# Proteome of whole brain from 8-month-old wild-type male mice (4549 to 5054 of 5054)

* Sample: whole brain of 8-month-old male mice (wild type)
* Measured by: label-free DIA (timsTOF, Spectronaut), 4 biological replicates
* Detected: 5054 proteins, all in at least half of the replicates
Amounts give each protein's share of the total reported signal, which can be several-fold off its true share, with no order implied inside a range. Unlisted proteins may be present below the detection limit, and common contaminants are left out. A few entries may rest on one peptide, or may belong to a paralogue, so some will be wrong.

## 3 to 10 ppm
* 0610012G03Rik RIKEN cDNA 0610012G03 gene
* A1bg Alpha-1B-glycoprotein
* Aar2 Protein AAR2 homolog
* Aars2 Alanine--tRNA ligase, mitochondrial
* Aass Alpha-aminoadipic semialdehyde synthase, mitochondrial
* Abca7 ATP-binding cassette sub-family A member 7
* Acad11 Acyl-CoA dehydrogenase family member 11
* Acbd5 Acyl-CoA-binding domain-containing protein 5
* Acot8 Acyl-coenzyme A thioesterase 8
* Actl6a Actin-like protein 6A
* Actmap Actin maturation protease
* Adnp Activity-dependent neuroprotector homeobox protein
* Agtpbp1 Cytosolic carboxypeptidase 1
* Ahctf1 Protein ELYS
* Akap1 A-kinase anchor protein 1, mitochondrial
* Akap8l A-kinase anchor protein 8-like
* Aktip AKT-interacting protein
* Alg5 Dolichyl-phosphate beta-glucosyltransferase
* Alkbh7 Alpha-ketoglutarate-dependent dioxygenase alkB homolog 7, mitochondrial
* Anapc2 Anaphase-promoting complex subunit 2
* Anapc5 Anaphase-promoting complex subunit 5
* Ankh Mineralization regulator ANKH
* Ankle2 Ankyrin repeat and LEM domain-containing protein 2
* Ankrd13a Ankyrin repeat domain-containing protein 13A
* Ankrd17 Ankyrin repeat domain-containing protein 17
* Ankrd50 Ankyrin repeat domain 50
* Ano10 Anoctamin-10
* Ano8 Anoctamin-8
* Aoc3 Amine oxidase [copper-containing] 3
* Apoc3 Apolipoprotein C-III
* Arhgef25 Rho guanine nucleotide exchange factor 25
* Arid1a AT-rich interactive domain-containing protein 1A
* Arih2 E3 ubiquitin-protein ligase ARIH2
* Arl6ip1 ADP-ribosylation factor-like protein 6-interacting protein 1
* Armh3 Armadillo-like helical domain-containing protein 3
* Arnt2 Aryl hydrocarbon receptor nuclear translocator 2
* Arsg Arylsulfatase G
* Ash2l Set1/Ash2 histone methyltransferase complex subunit ASH2
* Atp1a4 Sodium/potassium-transporting ATPase subunit alpha-4
* B3gat3 Galactosylgalactosylxylosylprotein 3-beta-glucuronosyltransferase 3
* Bace1 Beta-secretase 1
* Bad Bcl2-associated agonist of cell death
* Bcap29 B-cell receptor-associated protein 29
* Bloc1s1 Biogenesis of lysosome-related organelles complex 1 subunit 1
* Bltp1 Bridge-like lipid transfer protein family member 1
* Bnip3 BCL2/adenovirus E1B 19 kDa protein-interacting protein 3
* Brd4 Bromodomain-containing protein 4
* Cacna1c Voltage-dependent L-type calcium channel subunit alpha
* Capn7 Calpain-7
* Casp3 Caspase-3
* Casq2 Calsequestrin-2
* Cav2 Caveolin-2
* Cdc37l1 Hsp90 co-chaperone Cdc37-like 1
* Cdc42ep2 Cdc42 effector protein 2
* Cdh20 Cadherin-20
* Cdh6 Cadherin-6
* Cdk11b Cyclin-dependent kinase 11B
* Cdk16 Cyclin-dependent kinase 16
* Cdk5r2 Cyclin-dependent kinase 5 activator 2
* Cdr2l Cerebellar degeneration-related protein 2-like
* Celf6 CUGBP Elav-like family member 6
* Cfh Complement factor H
* Champ1 Chromosome alignment-maintaining phosphoprotein 1
* Ciao3 Cytosolic iron-sulfur assembly component 3
* Cisd3 CDGSH iron-sulfur domain-containing protein 3, mitochondrial
* Clcn4 H(+)/Cl(-) exchange transporter 4
* Cmc2 COX assembly mitochondrial protein 2 homolog
* Cnot2 CCR4-NOT transcription complex subunit 2
* Cnr1 Cannabinoid receptor 1
* Cog1 Conserved oligomeric Golgi complex subunit 1
* Cog4 Conserved oligomeric Golgi complex subunit 4
* Col18a1 Collagen alpha-1(XVIII) chain
* Commd1 COMM domain-containing protein 1
* Commd8 COMM domain-containing protein 8
* Cox15 Heme A synthase COX15
* Cpne8 Copine-8
* Cpsf3 Cleavage and polyadenylation specificity factor subunit 3
* Cracd Capping protein-inhibiting regulator of actin dynamics
* Cradd Death domain-containing protein CRADD
* Crip1 Cysteine-rich protein 1
* Cstf2t Cleavage stimulation factor subunit 2 tau variant
* Cstf3 Cleavage stimulation factor subunit 3
* Ctcf Transcriptional repressor CTCF
* Ctdp1 RNA polymerase II subunit A C-terminal domain phosphatase
* Ctnnbl1 Beta-catenin-like protein 1
* Ctr9 RNA polymerase-associated protein CTR9 homolog
* Ctu2 Cytoplasmic tRNA 2-thiolation protein 2
* Cwc27 Spliceosome-associated protein CWC27 homolog
* Cxadr Coxsackievirus and adenovirus receptor homolog
* Cybc1 Cytochrome b-245 chaperone 1
* Cyp2j9 Cytochrome P450 CYP2J9
* Cystm1 Cysteine-rich and transmembrane domain-containing protein 1
* Daglb Diacylglycerol lipase-beta
* Dapk3 Death-associated protein kinase 3
* Dcc Netrin receptor DCC
* Dcun1d3 DCN1-like protein 3
* Dennd5a DENN domain-containing protein 5A
* Dennd5b DENN domain-containing protein 5B
* Desi1 Desumoylating isopeptidase 1
* Dgkd Diacylglycerol kinase delta
* Dhrs13 Dehydrogenase/reductase SDR family member 13
* Dis3 Exosome complex exonuclease RRP44
* Dnajb14 DnaJ homolog subfamily B member 14
* Dnajc10 DnaJ homolog subfamily C member 10
* Dnajc16 DnaJ homolog subfamily C member 16
* Dnajc2 DnaJ homolog subfamily C member 2
* Dnmt1 DNA (cytosine-5)-methyltransferase 1
* Dpf2 Zinc finger protein ubi-d4
* Dtnb Dystrobrevin beta
* Dynlt3 Dynein light chain Tctex-type 3
* Ece1 Endothelin-converting enzyme 1
* Eif2b1 Translation initiation factor eIF2B subunit alpha
* Elapor2 Endosome/lysosome-associated apoptosis and autophagy regulator family member 2
* Elfn1 Protein ELFN1
* Entpd3 Ectonucleoside triphosphate diphosphohydrolase 3
* Epb42 Protein 4.2
* Epg5 Ectopic P granules protein 5 homolog
* Exd2 Exonuclease 3'-5' domain-containing protein 2
* F13a1 Coagulation factor XIII A chain
* F2 Prothrombin
* Faim Fas apoptotic inhibitory molecule 1
* Fam151b Protein FAM151B
* Fam184a Family with sequence similarity 184, member A
* Fam20b Glycosaminoglycan xylosylkinase
* Fam98c Family with sequence similarity 98, member C
* Fbxo21 F-box only protein 21
* Fer Tyrosine-protein kinase Fer
* Ferry3 FERRY endosomal RAB5 effector complex subunit 3
* Fez1 Fasciculation and elongation protein zeta-1
* Flrt3 Leucine-rich repeat transmembrane protein FLRT3
* Frmd4a FERM domain-containing protein 4A
* Frmd5 FERM domain-containing protein 5
* Gab2 GRB2-associated-binding protein 2
* Galnt16 Polypeptide N-acetylgalactosaminyltransferase 16
* Gatb Glutamyl-tRNA(Gln) amidotransferase subunit B, mitochondrial
* Gdap2 Ganglioside-induced differentiation-associated protein 2
* Gdpd5 Glycerophosphodiester phosphodiesterase domain-containing protein 5
* Gfra2 GDNF family receptor alpha-2
* Gjc3 Gap junction gamma-3 protein
* Glmn Glomulin
* Glrx2 Glutaredoxin-2, mitochondrial
* Gpc6 Glypican-6
* Gprasp1 G-protein coupled receptor-associated sorting protein 1
* Gprasp2 G-protein coupled receptor-associated sorting protein 2
* Grb14 Growth factor receptor-bound protein 14
* Grm8 Metabotropic glutamate receptor 8
* Gsg1l Germ cell-specific gene 1-like protein
* Gtpbp8 GTP-binding protein 8
* Guf1 Translation factor Guf1, mitochondrial
* H2-Q10 H-2 class I histocompatibility antigen, Q10 alpha chain
* H3c2 Histone H3.2
* Hbs1l HBS1-like protein
* Hexim1 Protein HEXIM1
* Hmgn5 High mobility group nucleosome-binding domain-containing protein 5
* Hsd11b1 11-beta-hydroxysteroid dehydrogenase 1
* Hsd17b7 3-keto-steroid reductase/17-beta-hydroxysteroid dehydrogenase 7
* Hspa14 Heat shock 70 kDa protein 14
* Igf2r Cation-independent mannose-6-phosphate receptor
* Ighg2c Immunoglobulin heavy constant gamma 2C
* Igkc Immunoglobulin kappa constant
* Il6st Interleukin-6 receptor subunit beta
* Impdh1 Inosine-5'-monophosphate dehydrogenase 1
* Insr Insulin receptor
* Ints3 Integrator complex subunit 3
* Itch E3 ubiquitin-protein ligase Itchy
* Itga1 Integrin alpha-1
* Itga3 Integrin alpha-3
* Itgam Integrin alpha-M
* Itgb5 Integrin beta-5
* Itih1 Inter-alpha-trypsin inhibitor heavy chain H1
* Itih2 Inter-alpha-trypsin inhibitor heavy chain H2
* Kcnab1 Voltage-gated potassium channel subunit beta-1
* Kiaa0319l Dyslexia-associated protein KIAA0319-like protein
* Kifc2 Kinesin-like protein
* Klc4 Kinesin light chain 4
* Kptn KICSTOR complex protein kaptin
* Lamtor2 Ragulator complex protein LAMTOR2
* Larp7 La-related protein 7
* Las1l Ribosomal biogenesis protein LAS1L
* Ldah Lipid droplet-associated hydrolase
* Lgals3bp Galectin-3-binding protein
* Lgi4 Leucine-rich repeat LGI family member 4
* Lias Lipoyl synthase, mitochondrial
* Lima1 LIM domain and actin-binding protein 1
* Lmf2 Lipase maturation factor 2
* Lrfn1 Leucine-rich repeat and fibronectin type III domain-containing protein 1
* Lrrc75a Leucine-rich repeat-containing protein 75A
* Lrrc8b Volume-regulated anion channel subunit LRRC8B
* Lrrc8d Volume-regulated anion channel subunit LRRC8D
* Lrrn1 Leucine-rich repeat neuronal protein 1
* Lrrtm4 Leucine-rich repeat transmembrane neuronal protein 4
* Ltn1 E3 ubiquitin-protein ligase listerin
* Map3k10 Mitogen-activated protein kinase kinase kinase 10
* Mapk8 Mitogen-activated protein kinase 8
* Mapkapk2 MAP kinase-activated protein kinase 2
* Matn4 Matrilin-4
* Mbnl2 Muscleblind-like protein 2
* Mboat7 Membrane-bound acylglycerophosphatidylinositol O-acyltransferase MBOAT7
* Mcf2l Guanine nucleotide exchange factor DBS
* Mettl3 N(6)-adenosine-methyltransferase catalytic subunit METTL3
* Mfn1 Mitofusin-1
* Mgrn1 E3 ubiquitin-protein ligase MGRN1
* Mib1 E3 ubiquitin-protein ligase MIB1
* Mief1 Mitochondrial dynamics protein MID51
* Mpdu1 Mannose-P-dolichol utilization defect 1 protein
* Mrpl2 Large ribosomal subunit protein uL2m
* Mrpl44 Large ribosomal subunit protein mL44
* Mrps18b Small ribosomal subunit protein mS40
* Mrps2 Small ribosomal subunit protein uS2m
* Mrps24 Small ribosomal subunit protein uS3m
* Mrps26 Small ribosomal subunit protein mS26
* Msi1 RNA-binding protein Musashi homolog 1
* Mthfd2l Bifunctional methylenetetrahydrofolate dehydrogenase/cyclohydrolase 2, mitochondrial
* Mtif2 Translation initiation factor IF-2, mitochondrial
* Mtm1 Myotubularin
* Mtus2 Microtubule-associated tumor suppressor candidate 2 homolog
* Mylk Myosin light chain kinase, smooth muscle
* Myo9a Unconventional myosin-IXa
* Nars2 Asparaginyl-tRNA synthetase
* Nasp Nuclear autoantigenic sperm protein
* Ncbp2 Nuclear cap-binding protein subunit 2
* Ncoa1 Nuclear receptor coactivator 1
* Ndc1 Nucleoporin NDC1
* Ndufaf7 Protein arginine methyltransferase NDUFAF7, mitochondrial
* Nectin3 Nectin-3
* Neto1 Neuropilin and tolloid-like protein 1
* Neto2 Neuropilin and tolloid-like protein 2
* Nfyc Nuclear transcription factor Y subunit gamma
* Noct Nocturnin
* Nr3c1 Glucocorticoid receptor
* Nsg1 Neuronal vesicle trafficking-associated protein 1
* Ntpcr Cancer-related nucleoside-triphosphatase homolog
* Nudt18 8-oxo-dGDP phosphatase NUDT18
* Nufip2 FMR1-interacting protein NUFIP2
* Nup43 Nucleoporin Nup43
* Nup85 Nuclear pore complex protein Nup85
* Odr4 Protein odr-4 homolog
* Osbpl3 Oxysterol-binding protein
* Osgep tRNA N6-adenosine threonylcarbamoyltransferase
* Otud4 OTU domain-containing protein 4
* Otulin Ubiquitin thioesterase otulin
* Ovca2 Esterase OVCA2
* Pag1 Phosphoprotein associated with glycosphingolipid-enriched microdomains 1
* Pald1 Paladin
* Pank2 Pantothenate kinase 2, mitochondrial
* Panx2 Pannexin-2
* Parvb Beta-parvin
* Pbx1 Pre-B-cell leukemia transcription factor 1
* Pcdhb9 Protocadherin beta 9
* Pcna Proliferating cell nuclear antigen
* Pcsk1 Neuroendocrine convertase 1
* Pde8a High affinity cAMP-specific and IBMX-insensitive 3',5'-cyclic phosphodiesterase 8A
* Pdlim4 PDZ and LIM domain protein 4
* Pds5a Sister chromatid cohesion protein PDS5 homolog A
* Pdyn Alpha-neoendorphin
* Peak1 Inactive tyrosine-protein kinase PEAK1
* Pex11b Peroxisomal membrane protein 11B
* Phactr2 Phosphatase and actin regulator
* Phf5a PHD finger-like domain-containing protein 5A
* Phlpp1 PH domain leucine-rich repeat-containing protein phosphatase 1
* Pi4kb Phosphatidylinositol 4-kinase beta
* Pik3cb Phosphatidylinositol 4,5-bisphosphate 3-kinase catalytic subunit beta isoform
* Pkn1 Serine/threonine-protein kinase N1
* Pla2g6 85/88 kDa calcium-independent phospholipase A2
* Pld1 Phospholipase D1
* Plekha1 Pleckstrin homology domain-containing family A member 1
* Plekho2 Pleckstrin homology domain-containing family O member 2
* Plxdc2 Plexin domain-containing protein 2
* Pnkp Bifunctional polynucleotide phosphatase/kinase
* Podxl Podocalyxin
* Polr2c DNA-directed RNA polymerase II subunit RPB3
* Polr2e DNA-directed RNA polymerases I, II, and III subunit RPABC1
* Ppcdc Phosphopantothenoylcysteine decarboxylase
* Ppp1r11 E3 ubiquitin-protein ligase PPP1R11
* Ppp1r8 Nuclear inhibitor of protein phosphatase 1
* Ppp4r2 Serine/threonine-protein phosphatase 4 regulatory subunit 2
* Prpf3 U4/U6 small nuclear ribonucleoprotein Prp3
* Prrc2b Protein PRRC2B
* Ptar1 Protein prenyltransferase alpha subunit repeat-containing 1
* Ptpn2 Tyrosine-protein phosphatase non-receptor type 2
* Ptprr Receptor-type tyrosine-protein phosphatase R
* Pum2 Pumilio homolog 2
* Q8K207 Uncharacterized protein C1orf21 homolog
* Rad21 Double-strand-break repair protein rad21 homolog
* Rbbp5 Retinoblastoma-binding protein 5
* Rbm22 Pre-mRNA-splicing factor RBM22
* Rgs9 Regulator of G-protein signaling 9
* Rictor Rapamycin-insensitive companion of mTOR
* Rims4 Regulating synaptic membrane exocytosis protein 4
* Rint1 RAD50-interacting protein 1
* Rmdn2 Regulator of microtubule dynamics protein 2
* Rnf13 E3 ubiquitin-protein ligase RNF13
* Rnf157 E3 ubiquitin ligase Rnf157
* Rnf170 E3 ubiquitin-protein ligase RNF170
* Rnf34 E3 ubiquitin-protein ligase RNF34
* Robo1 Roundabout homolog 1
* Rpap3 RNA polymerase II-associated protein 3
* Rpe Ribulose-phosphate 3-epimerase
* Rps6ka4 Ribosomal protein S6 kinase alpha-4
* Rps6kc1 Ribosomal protein S6 kinase delta-1
* Rraga Ras-related GTP-binding protein A
* Rsl1d1 Ribosomal L1 domain-containing protein 1
* Rtkn Rhotekin
* Rundc3b RUN domain-containing protein 3B
* Saal1 Protein SAAL1
* Sash1 SAM and SH3 domain-containing protein 1
* Scaper S phase cyclin A-associated protein in the ER
* Sdf4 45 kDa calcium-binding protein
* Sec14l1 SEC14-like protein 1
* Sgpl1 Sphingosine-1-phosphate lyase 1
* Sgsm2 Small G protein signaling modulator 2
* Shd SH2 domain-containing adapter protein D
* Shf SH2 domain-containing adapter protein F
* Sigmar1 Sigma non-opioid intracellular receptor 1
* Sin3a Paired amphipathic helix protein Sin3a
* Sipa1l2 Signal-induced proliferation-associated 1-like protein 2
* Slc25a36 Solute carrier family 25 member 36
* Slc35a4 Probable UDP-sugar transporter protein SLC35A4
* Smg1 Serine/threonine-protein kinase SMG1
* Smpd4 Sphingomyelin phosphodiesterase 4
* Smpdl3a Cyclic GMP-AMP phosphodiesterase SMPDL3A
* Smug1 Single-strand selective monofunctional uracil DNA glycosylase
* Snx32 Sorting nexin-32
* Snx9 Sorting nexin-9
* Sorbs3 Sorbs3 protein
* Sorcs1 VPS10 domain-containing receptor SorCS1
* Sra1 Steroid receptor RNA activator 1
* Srpk1 SRSF protein kinase 1
* Srrm1 Serine/arginine repetitive matrix protein 1
* Ss18l1 Calcium-responsive transactivator
* Stambpl1 AMSH-like protease
* Stau1 Double-stranded RNA-binding protein Staufen homolog 1
* Steap3 Metalloreductase STEAP3
* Stn1 CST complex subunit STN1
* Stx18 Syntaxin-18
* Swap70 Switch-associated protein 70
* Taf15 TATA-box-binding protein-associated factor 15
* Tatdn1 Deoxyribonuclease TATDN1
* Tbc1d22a TBC1 domain family member 22A
* Tenm3 Teneurin-3
* Terf2ip Telomeric repeat-binding factor 2-interacting protein 1
* Tex2 Testis-expressed protein 2
* Tfip11 Tuftelin-interacting protein 11
* Tgfbrap1 Transforming growth factor-beta receptor-associated protein 1
* Thoc1 THO complex subunit 1
* Thumpd3 tRNA (guanine(6)-N(2))-methyltransferase THUMP3
* Timmdc1 Complex I assembly factor TIMMDC1, mitochondrial
* Timp2 Metalloproteinase inhibitor 2
* Tmcc3 Transmembrane and coiled-coil domain protein 3
* Tmem106b Transmembrane protein 106B
* Tmem109 Voltage-gated monoatomic cation channel TMEM109
* Tmem214 Transmembrane protein 214
* Tmem229a Transmembrane protein 229A
* Tmem94 Transmembrane protein 94
* Tnfrsf21 Tumor necrosis factor receptor superfamily member 21
* Tnrc6b Trinucleotide repeat-containing gene 6B protein
* Trip11 Thyroid hormone receptor interactor 11
* Tub Tubby protein
* Tubg1 Tubulin gamma-1 chain
* Txndc15 Thioredoxin domain-containing protein 15
* Tyw5 tRNA wybutosine-synthesizing protein 5
* Ubac1 Ubiquitin-associated domain-containing protein 1
* Ube2g1 Ubiquitin-conjugating enzyme E2 G1
* Ubxn4 UBX domain-containing protein 4
* Unc119 Protein unc-119 homolog A
* Unc119b Protein unc-119 homolog B
* Upf3b UPF3 regulator of nonsense transcripts homolog B (yeast)
* Vezt Vezatin
* Vps26c Vacuolar protein sorting-associated protein 26C
* Vrk1 Serine/threonine-protein kinase VRK1
* Vtn Vitronectin
* Wbp11 WW domain-binding protein 11
* Wdr81 WD repeat-containing protein 81
* Xkr4 XK-related protein 4
* Xrn1 5'-3' exoribonuclease 1
* Ybx1 Y-box-binding protein 1
* Yif1b Protein YIF1B
* Zc3h15 Zinc finger CCCH domain-containing protein 15
* Znf428 Zinc finger protein 428

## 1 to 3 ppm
* Abca1 Phospholipid-transporting ATPase ABCA1
* Abcc4 ATP-binding cassette sub-family C member 4
* Acap3 ArfGAP with coiled-coil, ankyrin repeat and PH domains 3
* Adck5 Uncharacterized aarF domain-containing protein kinase 5
* Ago3 Protein argonaute-3
* Ajap1 Adherens junction-associated protein 1
* Akap8 A-kinase anchor protein 8
* Arf2 ADP-ribosylation factor 2
* Arid1b AT-rich interactive domain-containing protein 1B
* Ascc2 Activating signal cointegrator 1 complex subunit 2
* Atg2a Autophagy-related protein 2 homolog A
* Bccip BRCA2 and CDKN1A-interacting protein
* Caskin2 Caskin-2
* Cdc26 Anaphase-promoting complex subunit CDC26
* Cdc40 Pre-mRNA-processing factor 17
* Cdh8 Cadherin-8
* Cdh9 Cadherin-9
* Cep41 Centrosomal protein of 41 kDa
* Cep97 Centrosomal protein of 97 kDa
* Cnot4 CCR4-NOT transcription complex subunit 4
* Cntn6 Contactin-6
* Cntnap5a Contactin-associated protein like 5-1
* Cpeb4 Cytoplasmic polyadenylation element-binding protein 4
* Csmd1 CUB and sushi domain-containing protein 1
* Csnk1g2 Casein kinase I isoform gamma-2
* Dapk1 Death-associated protein kinase 1
* Dcp1a mRNA-decapping enzyme 1A
* Dennd4a DENN/MADD domain-containing 4A
* Depdc5 GATOR1 complex protein DEPDC5
* Des Desmin
* Dhrs11 Dehydrogenase/reductase SDR family member 11
* Dmap1 DNA methyltransferase 1-associated protein 1
* Dop1a Protein DOP1A
* Dtd2 D-aminoacyl-tRNA deacylase 2
* Dync2h1 Cytoplasmic dynein 2 heavy chain 1
* Dynlt1 Dynein light chain Tctex-type 1
* Eepd1 Endonuclease/exonuclease/phosphatase family domain-containing protein 1
* Egln1 Egl nine homolog 1
* Elac2 Zinc phosphodiesterase ELAC protein 2
* Ep300 Histone acetyltransferase p300
* Exosc7 Exosome complex exonuclease RRP42
* Fat2 Protocadherin Fat 2
* Fchsd2 F-BAR and double SH3 domains protein 2
* Fermt3 Fermitin family homolog 3
* Folr1 Folate receptor alpha
* Fryl FRY-like transcription coactivator
* Galc Galactocerebrosidase
* Garem1 GRB2-associated and regulator of MAPK protein
* Gas2 Growth arrest-specific protein 2
* Gjc2 Gap junction gamma-2 protein
* Golga1 Golgin subfamily A member 1
* Gorasp1 Golgi reassembly-stacking protein 1
* Gosr1 Golgi SNAP receptor complex member 1
* Ift74 Intraflagellar transport protein 74 homolog
* Igf1r Insulin-like growth factor 1 receptor
* Ikbkb Inhibitor of nuclear factor kappa-B kinase subunit beta
* Ipo13 Importin-13
* Ipo8 Importin-8
* Itfg2 KICSTOR complex protein ITFG2
* Jam2 Junctional adhesion molecule B
* Kcnj9 G protein-activated inward rectifier potassium channel 3
* Kif21b Kinesin-like protein KIF21B
* Krt18 Keratin, type I cytoskeletal 18
* Lrfn5 Leucine-rich repeat and fibronectin type-III domain-containing protein 5
* Lrrc4c Leucine-rich repeat-containing protein 4C
* Lrrtm2 Leucine-rich repeat transmembrane neuronal protein 2
* Maea E3 ubiquitin-protein transferase MAEA
* Mcmbp Mini-chromosome maintenance complex-binding protein
* Mtmr10 Myotubularin-related protein 10
* Mtmr3 Phosphatidylinositol-3,5-bisphosphate 3-phosphatase MTMR3
* Myl4 Myosin light chain 4
* Nat10 RNA cytidine acetyltransferase
* Nek4 Serine/threonine-protein kinase Nek4
* Ntaq1 Protein N-terminal glutamine amidohydrolase
* Nup37 Nucleoporin Nup37
* Osbpl7 Oxysterol-binding protein
* P4ha1 Prolyl 4-hydroxylase subunit alpha-1
* Papss2 Bifunctional 3'-phosphoadenosine 5'-phosphosulfate synthase 2
* Pex6 Peroxisomal ATPase PEX6
* Pja2 E3 ubiquitin-protein ligase Praja-2
* Pld2 Phospholipase D2
* Plekhf1 Pleckstrin homology domain-containing family F member 1
* Plekhm2 Pleckstrin homology domain-containing family M member 2
* Polr2d DNA-directed RNA polymerase II subunit RPB4
* Polr2h DNA-directed RNA polymerases I, II, and III subunit RPABC3
* Ppil4 Peptidyl-prolyl cis-trans isomerase-like 4
* Ppp1r17 Protein phosphatase 1 regulatory subunit 17
* Ppp1r37 Protein phosphatase 1 regulatory subunit 37
* Prkg1 cGMP-dependent protein kinase 1
* Psmg1 Proteasome assembly chaperone 1
* Pter N-acetyltaurine hydrolase
* Pygl Glycogen phosphorylase, liver form
* Rasa2 Ras GTPase-activating protein 2
* Rbm26 RNA-binding protein 26
* Rnf114 E3 ubiquitin-protein ligase RNF114
* Rprd2 Regulation of nuclear pre-mRNA domain-containing protein 2
* Rsf1 Remodeling and spacing factor 1
* Sbno1 Protein strawberry notch homolog 1
* Scamp2 Secretory carrier-associated membrane protein 2
* Sec61a2 Protein transport protein Sec61 subunit alpha isoform 2
* Slc39a7 Zinc transporter SLC39A7
* Smg8 Nonsense-mediated mRNA decay factor SMG8
* Srsf9 Serine/arginine-rich splicing factor 9
* Stag2 Cohesin subunit SA-2
* Sympk Symplekin
* Synpo2 Synaptopodin-2
* Szt2 KICSTOR complex protein SZT2
* Tdrd7 Tudor domain-containing protein 7
* Tfb1m Dimethyladenosine transferase 1, mitochondrial
* Tmem143 Transmembrane protein 143
* Trmt10c tRNA methyltransferase 10 homolog C
* Trmu Mitochondrial tRNA-specific 2-thiouridylase 1
* Tsc22d2 TSC22 domain family protein 2
* Tubal3 Tubulin alpha chain-like 3
* Unk RING finger protein unkempt homolog
* Usp13 Ubiquitin carboxyl-terminal hydrolase 13
* Usp30 Ubiquitin carboxyl-terminal hydrolase 30
* Vps9d1 VPS9 domain-containing protein 1
* Wdr12 Ribosome biogenesis protein WDR12
* Wdr59 GATOR2 complex protein WDR59
* Xpo6 Exportin-6
* Zc3h14 Zinc finger CCCH domain-containing protein 14
* Zfand2b AN1-type zinc finger protein 2B
* Zfyve9 Zinc finger FYVE domain-containing protein
* Zmat2 Zinc finger matrin-type protein 2
* Znf330 Zinc finger protein 330

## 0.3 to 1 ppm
* Nrip3 Nuclear receptor-interacting protein 3